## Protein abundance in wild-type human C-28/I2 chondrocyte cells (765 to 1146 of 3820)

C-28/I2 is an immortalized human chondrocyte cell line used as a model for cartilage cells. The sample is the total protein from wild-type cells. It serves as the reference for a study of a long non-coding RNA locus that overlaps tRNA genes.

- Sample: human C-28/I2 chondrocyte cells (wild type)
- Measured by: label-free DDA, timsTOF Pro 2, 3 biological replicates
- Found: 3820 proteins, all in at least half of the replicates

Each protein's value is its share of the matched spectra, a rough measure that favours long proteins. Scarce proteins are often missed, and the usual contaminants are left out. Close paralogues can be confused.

765. BRIX1, Ribosome biogenesis protein BRX1 homolog: 330 ppm
766. RFC1, Replication factor C subunit 1: 330 ppm
767. CNDP2, Cytosolic non-specific dipeptidase: 330 ppm
768. CSNK2B, Casein kinase II subunit beta: 330 ppm
769. ARPC1B, Actin-related protein 2/3 complex subunit 1B: 330 ppm
770. NUDCD1, NudC domain-containing protein 1: 330 ppm
771. PRRC2C, Protein PRRC2C: 330 ppm
772. MTREX, Exosome RNA helicase MTR4: 330 ppm
773. METAP2, Methionine aminopeptidase 2: 330 ppm
774. FARSA, Phenylalanine--tRNA ligase alpha subunit: 330 ppm
775. NDUFV1, NADH dehydrogenase [ubiquinone] flavoprotein 1, mitochondrial: 330 ppm
776. IDH3B, Isocitrate dehydrogenase [NAD] subunit beta, mitochondrial: 330 ppm
777. DBNL, Drebrin-like protein: 330 ppm
778. ACOT7, Cytosolic acyl coenzyme A thioester hydrolase: 330 ppm
779. IGF2BP2, Insulin-like growth factor 2 mRNA-binding protein 2: 330 ppm
780. HNRNPDL, Heterogeneous nuclear ribonucleoprotein D-like: 330 ppm
781. ASPH, Aspartyl/asparaginyl beta-hydroxylase: 330 ppm
782. ZFR, Zinc finger RNA-binding protein: 330 ppm
783. NAA15, N-alpha-acetyltransferase 15, NatA auxiliary subunit: 330 ppm
784. ITGAV, Integrin alpha-V: 330 ppm
785. GSPT1, Eukaryotic peptide chain release factor GTP-binding subunit ERF3A: 330 ppm
786. SNRPD3, Small nuclear ribonucleoprotein Sm D3: 330 ppm
787. CKB, Creatine kinase B-type: 330 ppm
788. ATXN2L, Ataxin-2-like protein: 330 ppm
789. PRDX5, Peroxiredoxin-5, mitochondrial: 320 ppm
790. RPS21, Small ribosomal subunit protein eS21: 320 ppm
791. ATP5PD, ATP synthase peripheral stalk subunit d, mitochondrial: 320 ppm
792. SRSF9, Serine/arginine-rich splicing factor 9: 320 ppm
793. CCDC47, PAT complex subunit CCDC47: 320 ppm
794. CTPS1, CTP synthase 1: 320 ppm
795. RPLP2, Large ribosomal subunit protein P2: 320 ppm
796. SFXN1, Sideroflexin-1: 320 ppm
797. SUGT1, Protein SGT1 homolog: 320 ppm
798. MANF, Mesencephalic astrocyte-derived neurotrophic factor: 320 ppm
799. PSMD4, 26S proteasome non-ATPase regulatory subunit 4: 320 ppm
800. DUT, Deoxyuridine 5'-triphosphate nucleotidohydrolase, mitochondrial: 320 ppm
801. KIF23, Kinesin-like protein KIF23: 320 ppm
802. ADSL, Adenylosuccinate lyase: 320 ppm
803. ERO1A, ERO1-like protein alpha: 320 ppm
804. ACSL3, Fatty acid CoA ligase Acsl3: 310 ppm
805. SMARCA4, SWI/SNF-related matrix-associated actin-dependent regulator of chromatin subfamily A member 4: 310 ppm
806. EIF1AX, Eukaryotic translation initiation factor 1A, X-chromosomal: 310 ppm
807. FARSB, Phenylalanine--tRNA ligase beta subunit: 310 ppm
808. DIAPH1, Protein diaphanous homolog 1: 310 ppm
809. BAZ1B, Tyrosine-protein kinase BAZ1B: 310 ppm
810. TXNL1, Thioredoxin-like protein 1: 310 ppm
811. GNB1, Guanine nucleotide-binding protein G(I)/G(S)/G(T) subunit beta-1: 310 ppm
812. U2AF1, Splicing factor U2AF 35 kDa subunit: 310 ppm
813. DSP, Desmoplakin: 310 ppm
814. POLR2B, DNA-directed RNA polymerase II subunit RPB2: 310 ppm
815. SUPT5H, Transcription elongation factor SPT5: 310 ppm
816. AIMP1, Aminoacyl tRNA synthase complex-interacting multifunctional protein 1: 310 ppm
817. PSMB2, Proteasome subunit beta type-2: 310 ppm
818. DHPS, Deoxyhypusine synthase: 310 ppm
819. SART1, U4/U6.U5 tri-snRNP-associated protein 1: 310 ppm
820. HMGCS1, Hydroxymethylglutaryl-CoA synthase, cytoplasmic: 310 ppm
821. IARS2, Isoleucine--tRNA ligase, mitochondrial: 310 ppm
822. RPL22, Large ribosomal subunit protein eL22: 310 ppm
823. SLC25A13, Electrogenic aspartate/glutamate antiporter SLC25A13, mitochondrial: 310 ppm
824. RPL37A, Large ribosomal subunit protein eL43: 310 ppm
825. PTPN11, Tyrosine-protein phosphatase non-receptor type 11: 310 ppm
826. ACTL6A, Actin-like protein 6A: 310 ppm
827. CLINT1, Clathrin interactor 1: 310 ppm
828. CLPTM1, Putative lipid scramblase CLPTM1: 310 ppm
829. STAT1, Signal transducer and activator of transcription 1-alpha/beta: 310 ppm
830. AP1M1, AP-1 complex subunit mu-1: 310 ppm
831. AP2A2, AP-2 complex subunit alpha-2: 310 ppm
832. EMC1, ER membrane protein complex subunit 1: 310 ppm
833. ANP32B, Acidic leucine-rich nuclear phosphoprotein 32 family member B: 310 ppm
834. NME1, Nucleoside diphosphate kinase A: 300 ppm
835. FAM120A, Constitutive coactivator of PPAR-gamma-like protein 1: 300 ppm
836. ATP5F1C, ATP synthase F(1) complex subunit gamma, mitochondrial: 300 ppm
837. DHX30, ATP-dependent RNA helicase DHX30: 300 ppm
838. NUP133, Nuclear pore complex protein Nup133: 300 ppm
839. PSMB7, Proteasome subunit beta type-7: 300 ppm
840. IK, Protein Red: 300 ppm
841. NAT10, RNA cytidine acetyltransferase: 300 ppm
842. MYL6, Myosin light polypeptide 6: 300 ppm
843. MPRIP, Myosin phosphatase Rho-interacting protein: 300 ppm
844. RPS25, Small ribosomal subunit protein eS25: 300 ppm
845. CAT, Catalase: 300 ppm
846. RBM12, RNA-binding protein 12: 300 ppm
847. ENAH, Protein enabled homolog: 300 ppm
848. KIF4A, Chromosome-associated kinesin KIF4A: 300 ppm
849. H2AZ1/H2AZ2, Histone H2A.Z: 300 ppm
850. ERP44, Endoplasmic reticulum resident protein 44: 300 ppm
851. RPL27A, Large ribosomal subunit protein uL15: 300 ppm
852. TIMM44, Mitochondrial import inner membrane translocase subunit TIM44: 300 ppm
853. UBE2I, SUMO-conjugating enzyme UBC9: 300 ppm
854. SNRPA1, U2 small nuclear ribonucleoprotein A': 300 ppm
855. DAZAP1, DAZ-associated protein 1: 300 ppm
856. RPL24, Large ribosomal subunit protein eL24: 300 ppm
857. PLRG1, Pleiotropic regulator 1: 300 ppm
858. VASP, Vasodilator-stimulated phosphoprotein: 300 ppm
859. RPS26, Small ribosomal subunit protein eS26: 300 ppm
860. API5, Apoptosis inhibitor 5: 300 ppm
861. EMD, Emerin: 300 ppm
862. PCMT1, Protein-L-isoaspartate(D-aspartate) O-methyltransferase: 300 ppm
863. SUB1, Activated RNA polymerase II transcriptional coactivator p15: 300 ppm
864. GNB2, Guanine nucleotide-binding protein G(I)/G(S)/G(T) subunit beta-2: 290 ppm
865. NACA, Nascent polypeptide-associated complex subunit alpha, muscle-specific form: 290 ppm
866. GBF1, Golgi-specific brefeldin A-resistance guanine nucleotide exchange factor 1: 290 ppm
867. GLRX3, Glutaredoxin-3: 290 ppm
868. MCAM, Cell surface glycoprotein MUC18: 290 ppm
869. DDX23, Probable ATP-dependent RNA helicase DDX23: 290 ppm
870. PPP1CA, Serine/threonine-protein phosphatase PP1-alpha catalytic subunit: 290 ppm
871. NCAPH, Condensin complex subunit 2: 290 ppm
872. AHCTF1, Protein ELYS: 290 ppm
873. YARS1, Tyrosine--tRNA ligase, cytoplasmic: 290 ppm
874. H2BC5, Histone H2B type 1-D: 290 ppm
875. SUCLG1, Succinate--CoA ligase [ADP/GDP-forming] subunit alpha, mitochondrial: 290 ppm
876. PABPC4, Polyadenylate-binding protein 4: 290 ppm
877. PHF6, PHD finger protein 6: 290 ppm
878. ARF4, ADP-ribosylation factor 4: 290 ppm
879. CYRIB, CYFIP-related Rac1 interactor B: 290 ppm
880. SF3A3, Splicing factor 3A subunit 3: 290 ppm
881. PNN, Pinin: 290 ppm
882. SPARC, SPARC: 290 ppm
883. PRPF3, U4/U6 small nuclear ribonucleoprotein Prp3: 290 ppm
884. HP1BP3, Heterochromatin protein 1-binding protein 3: 290 ppm
885. CYB5R3, NADH-cytochrome b5 reductase 3: 290 ppm
886. CPSF6, Cleavage and polyadenylation specificity factor subunit 6: 290 ppm
887. RAD23B, UV excision repair protein RAD23 homolog B: 290 ppm
888. SRSF2, Serine/arginine-rich splicing factor 2: 290 ppm
889. BCAM, Basal cell adhesion molecule: 290 ppm
890. EPB41L3, Band 4.1-like protein 3: 290 ppm
891. USP7, Ubiquitin carboxyl-terminal hydrolase 7: 290 ppm
892. EPHA2, Ephrin type-A receptor 2: 290 ppm
893. DLST, Dihydrolipoyllysine-residue succinyltransferase component of 2-oxoglutarate dehydrogenase complex, mitochondrial: 290 ppm
894. ACTBL2, Beta-actin-like protein 2: 290 ppm
895. PRKACA, cAMP-dependent protein kinase catalytic subunit alpha: 290 ppm
896. CTNNBL1, Beta-catenin-like protein 1: 290 ppm
897. CDV3, Protein CDV3 homolog: 290 ppm
898. XPO5, Exportin-5: 290 ppm
899. MRE11, Double-strand break repair protein MRE11: 280 ppm
900. RRP1B, Ribosomal RNA processing protein 1 homolog B: 280 ppm
901. PMPCB, Mitochondrial-processing peptidase subunit beta: 280 ppm
902. SNRNP40, U5 small nuclear ribonucleoprotein 40 kDa protein: 280 ppm
903. CRTAP, Cartilage-associated protein: 280 ppm
904. HINT1, Adenosine 5'-monophosphoramidase HINT1: 280 ppm
905. SYAP1, Synapse-associated protein 1: 280 ppm
906. PSMA5, Proteasome subunit alpha type-5: 280 ppm
907. PSMB3, Proteasome subunit beta type-3: 280 ppm
908. EPHX1, Epoxide hydrolase 1: 280 ppm
909. GRPEL1, GrpE protein homolog 1, mitochondrial: 280 ppm
910. CTSA, Lysosomal protective protein: 280 ppm
911. TRIP13, Pachytene checkpoint protein 2 homolog: 280 ppm
912. RPL38, Large ribosomal subunit protein eL38: 280 ppm
913. GSTO1, Glutathione S-transferase omega-1: 280 ppm
914. RFC5, Replication factor C subunit 5: 280 ppm
915. HACD3, Very-long-chain (3R)-3-hydroxyacyl-CoA dehydratase 3: 280 ppm
916. ATL3, Atlastin-3: 280 ppm
917. EIF6, Eukaryotic translation initiation factor 6: 280 ppm
918. YWHAG, 14-3-3 protein gamma: 280 ppm
919. UCHL1, Ubiquitin carboxyl-terminal hydrolase isozyme L1: 280 ppm
920. EPB41L2, Band 4.1-like protein 2: 280 ppm
921. SQSTM1, Sequestosome-1: 280 ppm
922. GFM1, Elongation factor G, mitochondrial: 280 ppm
923. PLIN3, Perilipin-3: 280 ppm
924. CAVIN1, Caveolae-associated protein 1: 280 ppm
925. ATP6V1B2, V-type proton ATPase subunit B, brain isoform: 280 ppm
926. DDX19A, ATP-dependent RNA helicase DDX19A: 280 ppm
927. HSDL2, Hydroxysteroid dehydrogenase-like protein 2: 280 ppm
928. FKBP1A, Peptidyl-prolyl cis-trans isomerase FKBP1A: 280 ppm
929. SLC25A11, Mitochondrial 2-oxoglutarate/malate carrier protein: 270 ppm
930. SLIRP, SRA stem-loop-interacting RNA-binding protein, mitochondrial: 270 ppm
931. NPLOC4, Nuclear protein localization protein 4 homolog: 270 ppm
932. RPL36, Large ribosomal subunit protein eL36: 270 ppm
933. TBCB, Tubulin-folding cofactor B: 270 ppm
934. NUCB2, Nucleobindin-2: 270 ppm
935. FKBP10, Peptidyl-prolyl cis-trans isomerase FKBP10: 270 ppm
936. CBR1, Carbonyl reductase [NADPH] 1: 270 ppm
937. PYGL, Glycogen phosphorylase, liver form: 270 ppm
938. PPME1, Protein phosphatase methylesterase 1: 270 ppm
939. NDUFS2, NADH dehydrogenase [ubiquinone] iron-sulfur protein 2, mitochondrial: 270 ppm
940. CARS1, Cysteine--tRNA ligase, cytoplasmic: 270 ppm
941. SRP72, Signal recognition particle subunit SRP72: 270 ppm
942. TCERG1, Transcription elongation regulator 1: 270 ppm
943. LUC7L2, Putative RNA-binding protein Luc7-like 2: 270 ppm
944. TRIP12, E3 ubiquitin-protein ligase TRIP12: 270 ppm
945. NAE1, NEDD8-activating enzyme E1 regulatory subunit: 270 ppm
946. COPE, Coatomer subunit epsilon: 270 ppm
947. AIMP2, Aminoacyl tRNA synthase complex-interacting multifunctional protein 2: 270 ppm
948. OTUB1, Ubiquitin thioesterase OTUB1: 270 ppm
949. UBE2K, Ubiquitin-conjugating enzyme E2 K: 270 ppm
950. MT-CO2, Cytochrome c oxidase subunit 2: 270 ppm
951. PPIF, Peptidyl-prolyl cis-trans isomerase F, mitochondrial: 270 ppm
952. PSAT1, Phosphoserine aminotransferase: 270 ppm
953. HPRT1, Hypoxanthine-guanine phosphoribosyltransferase: 270 ppm
954. EIF5, Eukaryotic translation initiation factor 5: 270 ppm
955. PICALM, Phosphatidylinositol-binding clathrin assembly protein: 270 ppm
956. RPS28, Small ribosomal subunit protein eS28: 270 ppm
957. UBE4A, Ubiquitin conjugation factor E4 A: 270 ppm
958. TIMM50, Mitochondrial import inner membrane translocase subunit TIM50: 270 ppm
959. SPCS2, Signal peptidase complex subunit 2: 270 ppm
960. NIBAN2, Protein Niban 2: 260 ppm
961. RBBP4, Histone-binding protein RBBP4: 260 ppm
962. TMED7, Transmembrane emp24 domain-containing protein 7: 260 ppm
963. AKR1B1, Aldo-keto reductase family 1 member B1: 260 ppm
964. COL6A2, Collagen alpha-2(VI) chain: 260 ppm
965. HEATR1, HEAT repeat-containing protein 1: 260 ppm
966. RPL35A, Large ribosomal subunit protein eL33: 260 ppm
967. SRP54, Signal recognition particle subunit SRP54: 260 ppm
968. TAF15, TATA-binding protein-associated factor 2N: 260 ppm
969. SF3A2, Splicing factor 3A subunit 2: 260 ppm
970. RPS23, Small ribosomal subunit protein uS12: 260 ppm
971. SRRM1, Serine/arginine repetitive matrix protein 1: 260 ppm
972. NCKAP1, Nck-associated protein 1: 260 ppm
973. EIF4H, Eukaryotic translation initiation factor 4H: 260 ppm
974. FXR2, RNA-binding protein FXR2: 260 ppm
975. PAWR, PRKC apoptosis WT1 regulator protein: 260 ppm
976. PSMD7, 26S proteasome non-ATPase regulatory subunit 7: 260 ppm
977. ETFA, Electron transfer flavoprotein subunit alpha, mitochondrial: 260 ppm
978. THOC2, THO complex subunit 2: 260 ppm
979. ESD, S-formylglutathione hydrolase: 260 ppm
980. H3C15, Histone H3.2: 250 ppm
981. RTRAF, RNA transcription, translation and transport factor protein: 250 ppm
982. NUP160, Nuclear pore complex protein Nup160: 250 ppm
983. SNRPA, U1 small nuclear ribonucleoprotein A: 250 ppm
984. SHMT1, Serine hydroxymethyltransferase, cytosolic: 250 ppm
985. PSMD14, 26S proteasome non-ATPase regulatory subunit 14: 250 ppm
986. MESD, LRP chaperone MESD: 250 ppm
987. H1-10, Histone H1.10: 250 ppm
988. CSPG4, Chondroitin sulfate proteoglycan 4: 250 ppm
989. RBM4, RNA-binding protein 4: 250 ppm
990. GSTM1, Glutathione S-transferase Mu 1: 250 ppm
991. PRKAR1A, cAMP-dependent protein kinase type I-alpha regulatory subunit: 250 ppm
992. CENPV, Centromere protein V: 250 ppm
993. SAR1A, Small COPII coat GTPase SAR1A: 250 ppm
994. CBX5, Chromobox protein homolog 5: 250 ppm
995. PDS5B, Sister chromatid cohesion protein PDS5 homolog B: 250 ppm
996. EIF2AK2, Interferon-induced, double-stranded RNA-activated protein kinase: 250 ppm
997. TFG, Protein TFG: 250 ppm
998. DNAJC13, DnaJ homolog subfamily C member 13: 250 ppm
999. SEH1L, Nucleoporin SEH1: 250 ppm
1000. NDUFA9, NADH dehydrogenase [ubiquinone] 1 alpha subcomplex subunit 9, mitochondrial: 250 ppm
1001. LRRC47, Leucine-rich repeat-containing protein 47: 250 ppm
1002. PTGES3, Prostaglandin E synthase 3: 250 ppm
1003. SMARCC2, SWI/SNF complex subunit SMARCC2: 250 ppm
1004. TBL1XR1, F-box-like/WD repeat-containing protein TBL1XR1: 240 ppm
1005. PCYOX1, Prenylcysteine oxidase 1: 240 ppm
1006. UTRN, Utrophin: 240 ppm
1007. TNS3, Tensin-3: 240 ppm
1008. FLII, Protein flightless-1 homolog: 240 ppm
1009. CTSB, Cathepsin B: 240 ppm
1010. GATD3, Glutamine amidotransferase-like class 1 domain-containing protein 3, mitochondrial: 240 ppm
1011. DYNC1LI2, Cytoplasmic dynein 1 light intermediate chain 2: 240 ppm
1012. WDR5, WD repeat-containing protein 5: 240 ppm
1013. CDH2, Cadherin-2: 240 ppm
1014. GEMIN5, Gem-associated protein 5: 240 ppm
1015. MOGS, Mannosyl-oligosaccharide glucosidase: 240 ppm
1016. LARP1, La-related protein 1: 240 ppm
1017. SNRPD1, Small nuclear ribonucleoprotein Sm D1: 240 ppm
1018. NUDT5, ADP-sugar pyrophosphatase: 240 ppm
1019. ADRM1, Proteasomal ubiquitin receptor ADRM1: 240 ppm
1020. ALDH1B1, Aldehyde dehydrogenase X, mitochondrial: 240 ppm
1021. RFC2, Replication factor C subunit 2: 240 ppm
1022. FDFT1, Squalene synthase: 240 ppm
1023. MCTS1, Malignant T-cell-amplified sequence 1: 240 ppm
1024. RDX, Radixin: 240 ppm
1025. DNAJC8, DnaJ homolog subfamily C member 8: 240 ppm
1026. TXLNA, Alpha-taxilin: 240 ppm
1027. PRPF4, U4/U6 small nuclear ribonucleoprotein Prp4: 240 ppm
1028. IPO4, Importin-4: 230 ppm
1029. IDE, Insulin-degrading enzyme: 230 ppm
1030. KDM1A, Lysine-specific histone demethylase 1A: 230 ppm
1031. LPP, Lipoma-preferred partner: 230 ppm
1032. ANXA11, Annexin A11: 230 ppm
1033. PES1, Pescadillo homolog: 230 ppm
1034. UNC45A, Protein unc-45 homolog A: 230 ppm
1035. PMPCA, Mitochondrial-processing peptidase subunit alpha: 230 ppm
1036. DECR1, 2,4-dienoyl-CoA reductase [(3E)-enoyl-CoA-producing], mitochondrial: 230 ppm
1037. SRC, Proto-oncogene tyrosine-protein kinase Src: 230 ppm
1038. MAVS, Mitochondrial antiviral-signaling protein: 230 ppm
1039. DIS3, Exosome complex exonuclease RRP44: 230 ppm
1040. RPL35, Large ribosomal subunit protein uL29: 230 ppm
1041. ZC3HAV1, Zinc finger CCCH-type antiviral protein 1: 230 ppm
1042. CEP170, Centrosomal protein of 170 kDa: 230 ppm
1043. SEPHS1, Selenide, water dikinase 1: 230 ppm
1044. LIMCH1, LIM and calponin homology domains-containing protein 1: 230 ppm
1045. PTMA, Prothymosin alpha: 230 ppm
1046. RO60, RNA-binding protein RO60: 230 ppm
1047. RNF20, E3 ubiquitin-protein ligase BRE1A: 230 ppm
1048. NDUFA8, NADH dehydrogenase [ubiquinone] 1 alpha subcomplex subunit 8: 230 ppm
1049. MRPS9, Small ribosomal subunit protein uS9m: 230 ppm
1050. ILK, Scaffold protein ILK: 230 ppm
1051. GOLGB1, Golgin subfamily B member 1: 230 ppm
1052. DTYMK, Thymidylate kinase: 230 ppm
1053. YTHDF1, YTH domain-containing family protein 1: 230 ppm
1054. ITGA3, Integrin alpha-3: 230 ppm
1055. SUN2, SUN domain-containing protein 2: 230 ppm
1056. NUP107, Nuclear pore complex protein Nup107: 230 ppm
1057. TUBA1C, Tubulin alpha-1C chain: 230 ppm
1058. GRHPR, Glyoxylate reductase/hydroxypyruvate reductase: 230 ppm
1059. RFC4, Replication factor C subunit 4: 230 ppm
1060. GATAD2B, Transcriptional repressor p66-beta: 230 ppm
1061. ARFGEF2, Brefeldin A-inhibited guanine nucleotide-exchange protein 2: 230 ppm
1062. PSPC1, Paraspeckle component 1: 230 ppm
1063. ATAD3A, ATPase family AAA domain-containing protein 3A: 230 ppm
1064. NDUFB10, NADH dehydrogenase [ubiquinone] 1 beta subcomplex subunit 10: 220 ppm
1065. CTSZ, Cathepsin Z: 220 ppm
1066. SRPRB, Signal recognition particle receptor subunit beta: 220 ppm
1067. SON, Protein SON: 220 ppm
1068. RDH11, Retinol dehydrogenase 11: 220 ppm
1069. ETHE1, Persulfide dioxygenase ETHE1, mitochondrial: 220 ppm
1070. FANCI, Fanconi anemia group I protein: 220 ppm
1071. POFUT1, GDP-fucose protein O-fucosyltransferase 1: 220 ppm
1072. STAG2, Cohesin subunit SA-2: 220 ppm
1073. PML, Protein PML: 220 ppm
1074. CPOX, Oxygen-dependent coproporphyrinogen-III oxidase, mitochondrial: 220 ppm
1075. SRPK1, SRSF protein kinase 1: 220 ppm
1076. ANXA7, Annexin A7: 220 ppm
1077. TSR1, Pre-rRNA-processing protein TSR1 homolog: 220 ppm
1078. RRP12, RRP12-like protein: 220 ppm
1079. SYMPK, Symplekin: 220 ppm
1080. SLC25A1, Tricarboxylate transport protein, mitochondrial: 220 ppm
1081. FAM50A, Protein FAM50A: 220 ppm
1082. CAPN1, Calpain-1 catalytic subunit: 220 ppm
1083. RPL36A, Large ribosomal subunit protein eL42: 220 ppm
1084. LUZP1, Leucine zipper protein 1: 220 ppm
1085. TSN, Translin: 220 ppm
1086. APEH, Acylamino-acid-releasing enzyme: 220 ppm
1087. CCAR1, Cell division cycle and apoptosis regulator protein 1: 220 ppm
1088. NXF1, Nuclear RNA export factor 1: 220 ppm
1089. SNU13, NHP2-like protein 1: 220 ppm
1090. ANPEP, Aminopeptidase N: 220 ppm
1091. AP3D1, AP-3 complex subunit delta-1: 220 ppm
1092. NCLN, BOS complex subunit NCLN: 220 ppm
1093. MORF4L1, Mortality factor 4-like protein 1: 220 ppm
1094. ADH5, Alcohol dehydrogenase class-3: 220 ppm
1095. GAPVD1, GTPase-activating protein and VPS9 domain-containing protein 1: 220 ppm
1096. SSR4, Translocon-associated protein subunit delta: 220 ppm
1097. RAD21, Double-strand-break repair protein rad21 homolog: 220 ppm
1098. BIN1, Myc box-dependent-interacting protein 1: 220 ppm
1099. WDHD1, WD repeat and HMG-box DNA-binding protein 1: 220 ppm
1100. SGPL1, Sphingosine-1-phosphate lyase 1: 220 ppm
1101. LGALS3BP, Galectin-3-binding protein: 220 ppm
1102. SRP14, Signal recognition particle 14 kDa protein: 220 ppm
1103. PSMD9, 26S proteasome non-ATPase regulatory subunit 9: 220 ppm
1104. SAMHD1, Deoxynucleoside triphosphate triphosphohydrolase SAMHD1: 210 ppm
1105. CLPTM1L, Lipid scramblase CLPTM1L: 210 ppm
1106. MRTO4, mRNA turnover protein 4 homolog: 210 ppm
1107. TFAM, Transcription factor A, mitochondrial: 210 ppm
1108. S100A10, Protein S100-A10: 210 ppm
1109. TRIM25, E3 ubiquitin/ISG15 ligase TRIM25: 210 ppm
1110. TIAL1, Nucleolysin TIAR: 210 ppm
1111. NUP188, Nucleoporin NUP188: 210 ppm
1112. MAT2B, Methionine adenosyltransferase 2 subunit beta: 210 ppm
1113. ZNF326, DBIRD complex subunit ZNF326: 210 ppm
1114. P3H1, Prolyl 3-hydroxylase 1: 210 ppm
1115. SACM1L, Phosphatidylinositol-3-phosphatase SAC1: 210 ppm
1116. FAM98B, Protein FAM98B: 210 ppm
1117. COL1A1, Collagen alpha-1(I) chain: 210 ppm
1118. TNPO1, Transportin-1: 210 ppm
1119. NAP1L4, Nucleosome assembly protein 1-like 4: 210 ppm
1120. ARHGAP1, Rho GTPase-activating protein 1: 210 ppm
1121. ACAD9, Complex I assembly factor ACAD9, mitochondrial: 210 ppm
1122. MACF1, Microtubule-actin cross-linking factor 1, isoforms 1/2/3/4/5: 210 ppm
1123. CAPNS1, Calpain small subunit 1: 210 ppm
1124. GTF2F1, General transcription factor IIF subunit 1: 210 ppm
1125. SEC13, Protein SEC13 homolog: 210 ppm
1126. PDLIM4, PDZ and LIM domain protein 4: 210 ppm
1127. ZC3H14, Zinc finger CCCH domain-containing protein 14: 210 ppm
1128. RAB11B, Ras-related protein Rab-11B: 210 ppm
1129. RNF40, E3 ubiquitin-protein ligase BRE1B: 210 ppm
1130. QKI, KH domain-containing RNA-binding protein QKI: 210 ppm
1131. PHLDB1, Pleckstrin homology-like domain family B member 1: 210 ppm
1132. COPS6, COP9 signalosome complex subunit 6: 210 ppm
1133. CPNE1, Copine-1: 210 ppm
1134. RAC1, Ras-related C3 botulinum toxin substrate 1: 210 ppm
1135. NBN, Nibrin: 210 ppm
1136. SEPTIN8, Septin-8: 210 ppm
1137. PBRM1, Protein polybromo-1: 210 ppm
1138. RAVER1, Ribonucleoprotein PTB-binding 1: 210 ppm
1139. DDX47, Probable ATP-dependent RNA helicase DDX47: 210 ppm
1140. TP53BP1, TP53-binding protein 1: 200 ppm
1141. SOD2, Superoxide dismutase [Mn], mitochondrial: 200 ppm
1142. EDF1, Endothelial differentiation-related factor 1: 200 ppm
1143. PRMT5, Protein arginine N-methyltransferase 5: 200 ppm
1144. HMGA1, High mobility group protein HMG-I/HMG-Y: 200 ppm
1145. SKIC8, Superkiller complex protein 8: 200 ppm
1146. COPS4, COP9 signalosome complex subunit 4: 200 ppm